Mus musculus Fbxo41 – F-box only protein 41

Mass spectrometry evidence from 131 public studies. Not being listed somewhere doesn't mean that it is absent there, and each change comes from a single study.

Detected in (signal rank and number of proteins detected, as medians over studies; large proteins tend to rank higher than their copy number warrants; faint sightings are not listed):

- prefrontal cortex [#1100 of 5600 (4 studies, 560 to 1500)]
- primary neurons [#1600 of 9200 (1 study)]
- cerebral cortex [#1300 of 5600 (12 studies, middle half 930 to 2000)]
- dentate gyrus [#1200 of 3800 (2 studies, 920 to 1500)]
- thalamus [#2000 of 8800 (1 study)]
- brain [#1700 of 5800 (35 studies, middle half 1300 to 2100)]
- cortex [#1500 of 4200 (1 study)]
- hippocampal neurons [#2000 of 7300 (2 studies, 1400 to 2500)]
- striatum [#1800 of 5700 (7 studies, 1200 to 3000)]
- hippocampus [#1700 of 4400 (37 studies, middle half 1200 to 2000)]
- frontal cortex [#2000 of 5400 (2 studies, 2000 to 2100)]
- hippocampal slice culture [#1200 of 1700 (1 study)]
- femur [#2400 of 6200 (1 study)]
- olfactory bulb [#2200 of 5200 (2 studies, 1400 to 3000)]
- cortical neurons [#2300 of 5500 (6 studies, 1300 to 3900)]
- hypothalamus [#2700 of 7100 (2 studies, 2300 to 3000)]
- forearm bone [#2600 of 6400 (1 study)]
- cortico-hippocampal neurons [#2100 of 3800 (1 study)]
- cultured hippocampal neurons [#2300 of 4400 (1 study)]
- calvaria [#2400 of 4600 (1 study)]
- hippocampal CA pyramidal cell layer [#2400 of 3800 (1 study)]
- cortical neurons (Mus musculus with West Nile virus) [#2700 of 4800 (1 study)]
- dentate gyrus granule cell layer [#2400 of 3700 (1 study)]
- kidney [#4400 of 11000 (1 study)]
- cerebellum [#3500 of 6300 (6 studies, 240 to 4200)]
- retina [#3800 of 6700 (2 studies, 3500 to 4000)]

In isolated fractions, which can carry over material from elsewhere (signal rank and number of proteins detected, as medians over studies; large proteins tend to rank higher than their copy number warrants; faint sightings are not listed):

- brain, membranes [#430 of 3900 (3 studies, 430 to 950)]
- striatum, synaptic membranes [#400 of 3000 (1 study)]
- hippocampus, synaptic membranes [#430 of 2900 (1 study)]
- forebrain, integral membranes [#360 of 1900 (1 study)]
- brain, synaptoneurosomes [#560 of 4300 (1 study)]
- cerebral cortex, synaptoneurosomes [#810 of 8600 (1 study)]
- prefrontal cortex, synaptic membranes [#500 of 3100 (1 study)]
- cerebellum, synaptic membranes [#500 of 3000 (1 study)]
- cerebral cortex, synaptic fraction [#390 of 1700 (1 study)]
- hippocampus, FACS-sorted mossy fiber synaptosomes [#540 of 2400 (1 study)]
- cerebral cortex, synaptosomes [#1000 of 6400 (2 studies, 640 to 1400)]
- hippocampus, synaptosomes [#900 of 5000 (3 studies, 630 to 1500)]
- striatum, synaptosomes [#1500 of 7800 (1 study)]

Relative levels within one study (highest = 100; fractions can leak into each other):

- brain 100, kidney 17, liver 15
- brain 100, liver 25, kidney 21
- brain 100
- dorsal spinal cord 100
- frontal cortex 100, hippocampus 88, olfactory bulb 54, striatum 52, down to cerebellum 44

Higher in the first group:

- 4 weeks vs 1 week of age [brain of C57BL/6J mice]: 1.6× (n=9)
- E15.5 vs E14 [neocortex lysate of CD-1 mice]: 3.5× (n=3)
- P0 vs E17 [neocortex lysate of CD-1 mice]: 2.5× (n=3)
- E17 vs E15.5 [polysome fraction from neocortex of CD-1 mice]: 2.9× (n=3)

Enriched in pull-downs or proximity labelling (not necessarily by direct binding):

- Homer1 intrabody-TurboID vs control TurboID [biotinylated proteins captured from hippocampal CA1 pyramidal neurons of mice]: 5.5× (n=4)
- anti-α1 IP vs anti-Gria2/3 control IP [immunoprecipitates from mouse hippocampus extract]: 2.1× (n=4)
- PSD-targeted TurboID vs no TurboID [streptavidin pull-downs from somatosensory cortex of Tlx3-Cre mice (layer 5 IT neurons)]: 2.4× (n=2)
- PSD-targeted TurboID vs no TurboID [streptavidin pull-downs from somatosensory cortex of Sim1-Cre mice (layer 5 PT neurons)]: 2.1× (n=2)

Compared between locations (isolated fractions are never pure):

- isolated brain endothelial cells vs full brain tissue [Mus musculus]: 7.3× lower (n=4)
- cerebellum vs frontal cortex [Mus musculus]: 2.3× lower (n=8)
- dorsal spinal cord vs dorsal root ganglia [Mus musculus]: 16× higher (n=6)
- kidney vs brain [Mus musculus]: 6× lower (n=2)
- kidney vs brain [Mus musculus]: 4.9× lower (n=2)
- liver vs brain [Mus musculus]: 6.9× lower (n=2)
- liver vs brain [Mus musculus]: 4.1× lower (n=2)

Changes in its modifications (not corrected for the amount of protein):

- S3 phosphorylation (Q6NS60): P301S (PS19) tauopathy model vs wild type [brain (anterior left hemisphere) of mice]: 1.5× lower (n=4)
- S395 phosphorylation (Q6NS60): TrkC D240A;D242A knock-in vs wild type [cortex of 4-6 week-old mice]: 1.5× lower (n=4)
- S396 phosphorylation (Q6NS60): pilocarpine-induced status epilepticus vs mock treatment, both 24 h after, diazepam given to both [hippocampus of adult male C57BL/6N mice]: 1.4× lower (n=4)
- S449 phosphorylation (Q6NS60): pilocarpine-induced status epilepticus vs mock treatment, both 24 h after, diazepam given to both [hippocampus of adult male C57BL/6N mice]: 1.3× lower (n=4)
- S476 phosphorylation (Q6NS60): TrkC D240A;D242A knock-in vs wild type [cortex of 4-6 week-old mice]: 1.4× lower (n=4)
- S526 phosphorylation (Q6NS60): pilocarpine-induced status epilepticus vs mock treatment, both 24 h after, diazepam given to both [hippocampus of adult male C57BL/6N mice]: 1.5× lower (n=4)
- S545 phosphorylation (Q6NS60): K3 tauopathy model vs wild type, both vehicle-treated [left brain hemisphere (without cerebellum) of male mice]: 1.3× lower (n=4)